Title: B3KY42 (cDNA FLJ46788 fis, clone TRACH3028855, highly similar to Pseudouridylate synthase 7 homolog) in Homo sapiens

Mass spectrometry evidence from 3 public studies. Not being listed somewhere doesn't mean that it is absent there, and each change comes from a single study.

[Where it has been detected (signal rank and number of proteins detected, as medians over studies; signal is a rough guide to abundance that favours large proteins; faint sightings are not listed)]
- T2 cells	#1700 of 4700 (1 study)
- THP-1 cells	#3200 of 4800 (1 study)

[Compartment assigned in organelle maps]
- cytosol	HEK293 cells